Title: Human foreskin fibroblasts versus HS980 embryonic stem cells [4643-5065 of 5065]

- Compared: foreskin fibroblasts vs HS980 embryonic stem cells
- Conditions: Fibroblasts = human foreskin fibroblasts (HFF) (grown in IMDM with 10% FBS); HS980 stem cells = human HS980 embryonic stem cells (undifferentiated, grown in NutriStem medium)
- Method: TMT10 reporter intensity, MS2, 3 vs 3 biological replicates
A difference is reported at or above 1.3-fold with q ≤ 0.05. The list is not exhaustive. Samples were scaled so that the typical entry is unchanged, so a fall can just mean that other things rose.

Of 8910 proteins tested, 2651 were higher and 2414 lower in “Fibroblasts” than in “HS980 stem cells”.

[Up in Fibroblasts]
gene	fold	replicates_agreeing	q
NT5C	1.4-fold	3/3	2e-06
PPOX	1.4-fold	3/3	3e-06
CPNE2	1.4-fold	3/3	5e-06
USP16	1.4-fold	3/3	1e-06
DNAJC3	1.4-fold	3/3	2e-06
ARFRP1	1.4-fold	3/3	0.0005
ELK1	1.4-fold	3/3	0.02
RETREG3	1.4-fold	3/3	7e-06
ATP6V1B2	1.4-fold	3/3	2e-06
FIG4	1.4-fold	3/3	6e-05
POGLUT1	1.4-fold	3/3	0.0009
PAAT	1.4-fold	3/3	0.0005
PFKL	1.4-fold	3/3	2e-06
ILDR2	1.4-fold	3/3	0.0008
MPDZ	1.4-fold	3/3	2e-06
IDH3G	1.4-fold	3/3	2e-05
STXBP6	1.4-fold	3/3	3e-05
HINT2	1.4-fold	3/3	8e-06
MADD	1.4-fold	3/3	1e-05
PPP4R1	1.4-fold	3/3	2e-06
MAP2K1	1.4-fold	3/3	6e-06
TSEN15	1.4-fold	3/3	0.004
ANKRD54	1.4-fold	3/3	0.001
NAA30	1.4-fold	3/3	6e-06
TINF2	1.4-fold	3/3	0.002
KMT2E	1.4-fold	3/3	0.003
ANP32B	1.4-fold	3/3	2e-06
VAPA	1.4-fold	3/3	3e-06
MFN2	1.4-fold	3/3	2e-06
PNPLA8	1.4-fold	3/3	6e-05
CHKB	1.4-fold	3/3	0.0007
CCDC32	1.4-fold	3/3	0.001
GOLGB1	1.4-fold	3/3	2e-06
CAPN1	1.4-fold	3/3	2e-06
TAF9	1.4-fold	3/3	0.0006
CD9	1.4-fold	3/3	1e-05
LMAN2	1.4-fold	3/3	2e-06
EPHA2	1.4-fold	3/3	4e-06
CCDC88A	1.4-fold	3/3	2e-06
PCNT	1.4-fold	3/3	2e-06
SEPTIN7	1.4-fold	3/3	2e-06
PTPRG	1.4-fold	3/3	0.0001
FXR2	1.4-fold	3/3	8e-06
TMEM208	1.4-fold	3/3	0.002
TAX1BP3	1.4-fold	3/3	3e-06
NAPA	1.4-fold	3/3	3e-06
GXYLT1	1.4-fold	3/3	0.002
GSTM4	1.4-fold	3/3	0.003
DNPEP	1.4-fold	3/3	3e-06
FBXW8	1.4-fold	3/3	0.01
CPM	1.4-fold	3/3	0.0003
KPTN	1.4-fold	3/3	0.001
DNASE2	1.4-fold	3/3	3e-06
YAP1	1.4-fold	3/3	2e-06
ITGB1BP1	1.4-fold	3/3	0.0001
MUS81	1.4-fold	3/3	0.007
FBXO9	1.4-fold	3/3	2e-05
GOSR2	1.4-fold	3/3	2e-06
SDC4	1.4-fold	3/3	6e-06
GNE	1.4-fold	3/3	2e-06
CAPN7	1.4-fold	3/3	2e-05
SSH3	1.4-fold	3/3	6e-05
LYSMD1	1.4-fold	3/3	2e-05
GNG2	1.4-fold	3/3	0.0006
TM9SF3	1.4-fold	3/3	6e-06
SPCS3	1.4-fold	3/3	2e-06
TSC1	1.4-fold	3/3	2e-06
ORMDL2	1.4-fold	3/3	0.0004
BIRC2	1.4-fold	3/3	1e-05
VKORC1	1.4-fold	3/3	0.0001
KDM1B	1.4-fold	3/3	0.0002
ADD3	1.4-fold	3/3	2e-06
TWF2	1.4-fold	3/3	0.0002
DLGAP4	1.4-fold	3/3	2e-06
RAB30	1.4-fold	3/3	0.0006
USP4	1.4-fold	3/3	4e-06
PIGS	1.4-fold	3/3	2e-06
RASA4/RASA4B	1.4-fold	3/3	0.0005
AP1B1	1.4-fold	3/3	2e-06
EIF4G3	1.4-fold	3/3	2e-06
TMEM9B	1.4-fold	3/3	3e-05
ART5	1.4-fold	3/3	0.0008
APAF1	1.4-fold	3/3	5e-06
ZNF761	1.4-fold	3/3	0.0008
UBE2B	1.4-fold	3/3	0.0007
RNFT1	1.4-fold	3/3	0.003
SNAP29	1.4-fold	3/3	2e-06
COG1	1.4-fold	3/3	2e-06
SLC5A3	1.4-fold	3/3	0.002
MYL6B	1.4-fold	3/3	2e-06
VAC14	1.4-fold	3/3	6e-06
CHURC1-FNTB	1.4-fold	3/3	2e-05
EXOC6B	1.4-fold	3/3	2e-06
SEC62	1.4-fold	3/3	2e-06
RXRA	1.4-fold	3/3	0.01
BORCS8	1.4-fold	3/3	0.002
ATP6V1D	1.4-fold	3/3	2e-06
SNX16	1.4-fold	3/3	0.0009
BPNT1	1.4-fold	3/3	3e-06
PROCR	1.4-fold	3/3	0.0001
SGSM3	1.4-fold	3/3	0.002
FAF1	1.4-fold	3/3	3e-06
TIPRL	1.4-fold	3/3	3e-06
PRMT2	1.4-fold	3/3	0.02
USP5	1.4-fold	3/3	2e-06
EDEM3	1.4-fold	3/3	7e-05
DOCK9	1.4-fold	3/3	3e-06
EXOC3	1.4-fold	3/3	2e-06
PBXIP1	1.4-fold	3/3	3e-06
PCYT1A	1.4-fold	3/3	2e-06
WDR91	1.4-fold	3/3	4e-06
FAAP100	1.4-fold	3/3	6e-05
NAV1	1.4-fold	3/3	3e-06
MYCBP2	1.4-fold	3/3	2e-06
RCBTB2	1.4-fold	3/3	0.003
RGL2	1.4-fold	3/3	0.0001
NECTIN3	1.4-fold	3/3	0.0002
IMPDH1	1.4-fold	3/3	3e-06
STEAP3	1.4-fold	3/3	9e-05
AP1G1	1.4-fold	3/3	3e-06
NIT2	1.4-fold	3/3	3e-06
COBLL1	1.4-fold	3/3	3e-06
IFT140	1.4-fold	3/3	3e-05
RNF149	1.4-fold	3/3	0.0002
TSC2	1.4-fold	3/3	3e-06
ZBTB8A	1.4-fold	3/3	0.01
LIMCH1	1.4-fold	3/3	1e-05
BROX	1.4-fold	3/3	4e-06
FBLL1	1.4-fold	3/3	0.0001
AP3D1	1.4-fold	3/3	7e-06
CANX	1.4-fold	3/3	0.0005
ARL1	1.4-fold	3/3	4e-06
GLMP	1.4-fold	3/3	0.001
RMC1	1.4-fold	3/3	0.0009
KTI12	1.4-fold	3/3	6e-06
THNSL1	1.4-fold	3/3	0.0001
MTOR	1.4-fold	3/3	3e-06
XPNPEP1	1.3-fold	3/3	2e-06
GDI1	1.3-fold	3/3	3e-06
C18orf32	1.3-fold	3/3	5e-06
STT3A	1.3-fold	3/3	1e-05
VANGL1	1.3-fold	3/3	2e-05
GLCCI1	1.3-fold	3/3	4e-05
COX19	1.3-fold	3/3	2e-05
ORMDL3	1.3-fold	3/3	0.01
FBXO7	1.3-fold	3/3	5e-06
TMEM165	1.3-fold	3/3	3e-05
MOSPD2	1.3-fold	3/3	6e-06
OSTF1	1.3-fold	3/3	0.0001
LZIC	1.3-fold	3/3	2e-05
SYPL1	1.3-fold	3/3	2e-05
DGKD	1.3-fold	3/3	0.007
ARCN1	1.3-fold	3/3	4e-06
PPP1R2/PPP1R2B	1.3-fold	3/3	3e-05
CHMP7	1.3-fold	3/3	0.0003
FAM8A1	1.3-fold	3/3	0.002
CYB5R4	1.3-fold	3/3	0.0002
COL11A1	1.3-fold	3/3	0.0004
CCDC91	1.3-fold	3/3	3e-06
G6PD	1.3-fold	3/3	3e-06
ATAD2	1.3-fold	3/3	0.0001
ACY1	1.3-fold	3/3	4e-06
USP6NL	1.3-fold	3/3	0.0003
IGF2R	1.3-fold	3/3	3e-06
STX4	1.3-fold	3/3	5e-06
WASH3P/WASH2P/WASHC1	1.3-fold	3/3	9e-05
GNPNAT1	1.3-fold	3/3	4e-06
PIGH	1.3-fold	3/3	0.007
RECQL	1.3-fold	3/3	5e-06
PRDM15	1.3-fold	3/3	0.01
GHDC	1.3-fold	3/3	1e-05
TTC7B	1.3-fold	3/3	0.0004
EFNB1	1.3-fold	3/3	4e-05
RELB	1.3-fold	3/3	0.03
LIN9	1.3-fold	3/3	0.007
ABCC10	1.3-fold	3/3	0.008
ADAM10	1.3-fold	3/3	5e-05
CDK4	1.3-fold	3/3	7e-06
CSF1	1.3-fold	3/3	0.003
NDUFA9	1.3-fold	3/3	4e-06
TEX264	1.3-fold	3/3	0.0002
PHAF1	1.3-fold	3/3	0.003
SEC24C	1.3-fold	3/3	4e-06
RFX2	1.3-fold	3/3	0.008
ACAP2	1.3-fold	3/3	4e-06
NECTIN4	1.3-fold	3/3	0.006
NCSTN	1.3-fold	3/3	4e-06
TMEM237	1.3-fold	3/3	0.0005
RTL8A/RTL8C/RTL8B	1.3-fold	3/3	3e-05
WDR26	1.3-fold	3/3	4e-06
BORCS6	1.3-fold	3/3	0.0002
NDUFA5	1.3-fold	3/3	6e-05
MTCL2	1.3-fold	3/3	0.003
CLTA	1.3-fold	3/3	2e-05
EEF1AKMT2	1.3-fold	3/3	4e-05
ARFGAP1	1.3-fold	3/3	4e-06
SEC16A	1.3-fold	3/3	4e-06
APBB2	1.3-fold	3/3	0.002
UBE2J1	1.3-fold	3/3	1e-05
MTUS1	1.3-fold	3/3	0.0006
FAM83H	1.3-fold	3/3	4e-06
NRM	1.3-fold	3/3	0.0001
GPAT3	1.3-fold	3/3	0.03
ADCY9	1.3-fold	3/3	0.0003
RNF13	1.3-fold	3/3	0.0002
BNIP2	1.3-fold	3/3	0.002
UBR1	1.3-fold	3/3	5e-06
NSMAF	1.3-fold	3/3	5e-06
CAMK2G	1.3-fold	3/3	3e-05
AMDHD2	1.3-fold	3/3	5e-05
LHFPL2	1.3-fold	3/3	0.0004
PDZD2	1.3-fold	3/3	0.01
DGLUCY	1.3-fold	3/3	0.0006
ADPRS	1.3-fold	3/3	5e-06
TNIP2	1.3-fold	3/3	0.002
GAMT	1.3-fold	3/3	0.0003
NIPSNAP2	1.3-fold	3/3	3e-05
ENTPD4	1.3-fold	3/3	0.002
STX1B	1.3-fold	3/3	0.002
COX15	1.3-fold	3/3	0.0002
KIF3B	1.3-fold	3/3	4e-05
TRAPPC8	1.3-fold	3/3	4e-06
STAT3	1.3-fold	3/3	8e-06
FRYL	1.3-fold	3/3	1e-05
SEC61G	1.3-fold	3/3	0.0001
LRCH4	1.3-fold	3/3	6e-05
PTPRS	1.3-fold	3/3	0.0007
TMED2	1.3-fold	3/3	5e-06
PEX3	1.3-fold	3/3	2e-05
IFT74	1.3-fold	3/3	0.006
ENOSF1	1.3-fold	3/3	4e-05
SPCS2	1.3-fold	3/3	0.0001
TNRC18	1.3-fold	3/3	2e-05
ZFPL1	1.3-fold	3/3	6e-05
PPP1R13L	1.3-fold	3/3	8e-06
GATD1	1.3-fold	3/3	1e-05
HDDC3	1.3-fold	3/3	0.0003
PSEN1	1.3-fold	3/3	0.0004
AMOTL2	1.3-fold	3/3	5e-06
SMIM20	1.3-fold	3/3	0.0004
QDPR	1.3-fold	3/3	5e-06
DAD1	1.3-fold	3/3	0.01
EPN2	1.3-fold	3/3	6e-06
AVL9	1.3-fold	3/3	4e-06
ERLIN2	1.3-fold	3/3	8e-05
SDHAF4	1.3-fold	3/3	0.009
GARS1	1.3-fold	3/3	4e-06
ACSS2	1.3-fold	3/3	3e-06
COPZ1	1.3-fold	3/3	8e-06
PPP2R5C	1.3-fold	3/3	5e-05
SPCS1	1.3-fold	3/3	0.0002
EXOC8	1.3-fold	3/3	4e-06
B4GALT7	1.3-fold	3/3	0.002
SMARCC2	1.3-fold	3/3	3e-06
MLKL	1.3-fold	3/3	0.0001
COG6	1.3-fold	3/3	0.0003
SEC24B	1.3-fold	3/3	6e-06
CLPP	1.3-fold	3/3	4e-05
VDAC1	1.3-fold	3/3	6e-06
YWHAB	1.3-fold	3/3	6e-06
SLC20A1	1.3-fold	3/3	6e-05
STT3B	1.3-fold	3/3	4e-06
DEF6	1.3-fold	3/3	0.0008
WDFY2	1.3-fold	3/3	8e-05
HMOX2	1.3-fold	3/3	6e-06
KCTD10	1.3-fold	3/3	1e-05
SNX4	1.3-fold	3/3	4e-06
NKAPD1	1.3-fold	3/3	0.009
SOX4	1.3-fold	3/3	0.0003
TBCK	1.3-fold	3/3	2e-05
TMED1	1.3-fold	3/3	0.002
XPA	1.3-fold	3/3	0.004
DPM1	1.3-fold	3/3	6e-06
PTPN14	1.3-fold	3/3	6e-06
TTC7A	1.3-fold	3/3	4e-06
UBA5	1.3-fold	3/3	6e-06
PDE7A	1.3-fold	3/3	0.04
STXBP3	1.3-fold	3/3	4e-05
NDRG3	1.3-fold	3/3	6e-06
DEGS1	1.3-fold	3/3	0.002
PIP4K2C	1.3-fold	3/3	6e-06
UBAP1	1.3-fold	3/3	0.0001
UCHL3	1.3-fold	3/3	2e-05
CNP	1.3-fold	3/3	2e-05
CPNE3	1.3-fold	3/3	4e-05
HSP90B1	1.3-fold	3/3	8e-06
DENND2B	1.3-fold	3/3	0.02
WDR55	1.3-fold	3/3	9e-06
NADSYN1	1.3-fold	3/3	0.002
LPCAT4	1.3-fold	3/3	8e-05
NDUFA11	1.3-fold	3/3	5e-05
CDC45	1.3-fold	3/3	0.002
HSPB8	1.3-fold	3/3	7e-05
PDCD6	1.3-fold	3/3	2e-05
DYNLRB1	1.3-fold	3/3	0.0001
SLC35C2	1.3-fold	3/3	0.01
FAM193A	1.3-fold	3/3	7e-06
NCOR1	1.3-fold	3/3	2e-05
TTC13	1.3-fold	3/3	0.0004
PIGK	1.3-fold	3/3	2e-05
TNFRSF1B	1.3-fold	3/3	0.01
LRP6	1.3-fold	3/3	0.0001
CDK17	1.3-fold	3/3	7e-06
NADK2	1.3-fold	3/3	6e-05
SAR1A	1.3-fold	3/3	6e-06
PGAP4	1.3-fold	3/3	0.009
SUSD5	1.3-fold	3/3	0.007
TEAD3	1.3-fold	3/3	0.0003
DOP1B	1.3-fold	3/3	8e-05
LAMTOR4	1.3-fold	3/3	4e-05
NUDT1	1.3-fold	3/3	7e-05
SNAPIN	1.3-fold	3/3	4e-05
RTF2	1.3-fold	3/3	7e-06
MTIF3	1.3-fold	3/3	0.0001
DCXR	1.3-fold	3/3	4e-06
FIP1L1	1.3-fold	3/3	8e-06
LZTR1	1.3-fold	3/3	0.03
VPS51	1.3-fold	3/3	8e-06
ATP6V1G1	1.3-fold	3/3	1e-05
ATP6V1C1	1.3-fold	3/3	3e-05
GIPC1	1.3-fold	3/3	7e-06
IDH3A	1.3-fold	3/3	8e-06
ETFA	1.3-fold	3/3	2e-05
ABHD5	1.3-fold	3/3	0.0005
SHCBP1	1.3-fold	3/3	0.01
PNPLA6	1.3-fold	3/3	7e-06
TRAPPC3	1.3-fold	3/3	8e-06
PRKD2	1.3-fold	3/3	8e-06
MRI1	1.3-fold	3/3	8e-06
SRXN1	1.3-fold	3/3	0.005

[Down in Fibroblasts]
gene	fold	replicates_agreeing	q
RPS6	1.3-fold	3/3	2e-05
PM20D2	1.3-fold	3/3	6e-05
TMEM41B	1.3-fold	3/3	0.0001
KIAA0586	1.3-fold	3/3	0.0003
NUP88	1.3-fold	3/3	5e-06
NUCKS1	1.3-fold	3/3	3e-05
SNRPD1	1.3-fold	3/3	2e-05
IQSEC2	1.3-fold	3/3	0.0004
PAFAH1B3	1.3-fold	3/3	2e-05
ZNF174	1.3-fold	3/3	0.006
UBE4B	1.3-fold	3/3	6e-06
LDB1	1.3-fold	3/3	0.03
EP300	1.3-fold	3/3	8e-05
ZNF22	1.3-fold	3/3	7e-05
ACP1	1.3-fold	3/3	6e-06
CDC5L	1.3-fold	3/3	6e-06
QTRT1	1.3-fold	3/3	2e-05
TATDN2	1.3-fold	3/3	0.006
PARD3	1.3-fold	3/3	6e-06
SPOUT1	1.3-fold	3/3	7e-06
TMEM131L	1.3-fold	3/3	0.004
DDX23	1.3-fold	3/3	6e-06
RANBP3	1.3-fold	3/3	2e-05
MITD1	1.3-fold	3/3	0.0002
NUP160	1.3-fold	3/3	6e-06
STIP1	1.3-fold	3/3	7e-06
SAP130	1.3-fold	3/3	3e-05
CMIP	1.3-fold	3/3	5e-05
VIRMA	1.3-fold	3/3	5e-06
CCDC106	1.3-fold	3/3	0.005
DCUN1D4	1.3-fold	3/3	0.009
BAG6	1.3-fold	3/3	1e-05
SGTA	1.3-fold	3/3	3e-05
SRP9	1.3-fold	3/3	3e-05
FBXO21	1.3-fold	3/3	0.0004
DTX2	1.3-fold	3/3	0.003
GTF2F1	1.3-fold	3/3	6e-06
ZCRB1	1.3-fold	3/3	5e-05
RPS13	1.3-fold	3/3	7e-06
DHX33	1.3-fold	3/3	1e-05
SHTN1	1.3-fold	3/3	2e-05
POR	1.3-fold	3/3	6e-06
HDGFL2	1.3-fold	3/3	6e-05
ZFC3H1	1.3-fold	3/3	7e-06
SON	1.3-fold	3/3	7e-06
MED21	1.3-fold	3/3	0.002
TLK2	1.3-fold	3/3	6e-06
WAPL	1.3-fold	3/3	1e-05
RBM42	1.3-fold	3/3	5e-05
LSM14A	1.3-fold	3/3	7e-06
IP6K2	1.3-fold	3/3	0.004
AQR	1.3-fold	3/3	7e-06
SLC45A4	1.3-fold	3/3	0.003
KDM5C	1.3-fold	3/3	6e-06
USP10	1.3-fold	3/3	6e-05
APP	1.3-fold	3/3	6e-06
GPS2	1.3-fold	3/3	2e-05
EIF4B	1.3-fold	3/3	7e-06
APOO	1.3-fold	3/3	0.0001
SURF2	1.3-fold	3/3	0.0001
SMYD5	1.3-fold	3/3	8e-05
CTR9	1.3-fold	3/3	7e-06
RPL34	1.3-fold	3/3	0.0001
RPS11	1.3-fold	3/3	9e-05
TSR3	1.3-fold	3/3	0.0001
STAU1	1.3-fold	3/3	1e-05
PDHA1	1.3-fold	3/3	0.0005
HDGFL3	1.3-fold	3/3	0.0003
SNRPD3	1.3-fold	3/3	8e-06
TMEM9	1.3-fold	3/3	0.0003
TCF20	1.3-fold	3/3	6e-06
NET1	1.3-fold	3/3	0.0002
PARD6G	1.3-fold	3/3	0.004
SEH1L	1.3-fold	3/3	7e-06
ASPM	1.3-fold	3/3	9e-05
FKBP3	1.3-fold	3/3	2e-05
SUGP2	1.3-fold	3/3	5e-06
GLO1	1.3-fold	3/3	7e-06
MAGOH	1.3-fold	3/3	7e-06
NCK2	1.3-fold	3/3	4e-05
XPO1	1.3-fold	3/3	9e-06
NOL8	1.3-fold	3/3	8e-06
LCMT1	1.3-fold	3/3	1e-05
PACC1	1.3-fold	3/3	0.009
RASSF7	1.3-fold	3/3	0.001
TRMT6	1.3-fold	3/3	8e-06
LARS2	1.3-fold	3/3	8e-06
CISD2	1.3-fold	3/3	1e-05
ATF6	1.3-fold	3/3	0.0008
POLR2D	1.3-fold	3/3	6e-05
RPL29	1.3-fold	3/3	0.0001
LYPLA2	1.3-fold	3/3	8e-06
GADD45GIP1	1.3-fold	3/3	0.0002